Rattus norvegicus Ribosomal RNA-processing protein 42 (Exosc7) [G3V6K3]

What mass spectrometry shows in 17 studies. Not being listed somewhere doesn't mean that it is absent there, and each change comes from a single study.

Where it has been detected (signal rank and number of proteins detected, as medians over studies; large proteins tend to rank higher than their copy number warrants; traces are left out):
- PC12 cells	rank 1800 of 3700 (2 studies, 1400 to 2100)
- testis	rank 2700 of 5600 (1 study)
- R28 cells	rank 2400 of 4200 (1 study)
- INS-1 cells	rank 2700 of 5000 (1 study)
- oligodendrocyte precursor cells	rank 2300 of 3400 (1 study)
- thymus	rank 2400 of 3800 (1 study)
- cultured neuronal cells	rank 3100 of 6300 (1 study)
- NR8383 cells	rank 3200 of 6000 (1 study)
- liver	rank 2600 of 3800 (2 studies, 2400 to 2800)
- INS-1E cells	rank 4400 of 10000 (1 study)
- lung	rank 4000 of 7600 (2 studies, 3300 to 4700)
- heart primordium	rank 4700 of 7200 (1 study)
- neurointermediate lobe of pituitary	rank 4700 of 7400 (2 studies, 4300 to 5200)
- bone marrow mesenchymal stromal cells	rank 5000 of 7300 (1 study)

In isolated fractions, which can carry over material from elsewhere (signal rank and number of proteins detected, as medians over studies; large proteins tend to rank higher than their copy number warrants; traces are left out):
- INS-1E cells, nucleus	rank 1900 of 9300 (1 study)

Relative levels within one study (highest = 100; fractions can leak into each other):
- fractions of INS-1E cells: nucleus 100, whole 22, membranes 17, cytoplasm 11

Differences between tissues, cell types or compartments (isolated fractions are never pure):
- cytoplasm vs total lysate — Rattus norvegicus INS-1E cells — 2.8x lower (n=3)
- membrane fraction vs total lysate — Rattus norvegicus INS-1E cells — 1.6x lower (n=3)
- nucleus vs total lysate — Rattus norvegicus INS-1E cells — 4.3x higher (n=3)
- testis vs kidney — Rattus norvegicus — 2.6x higher (n=4)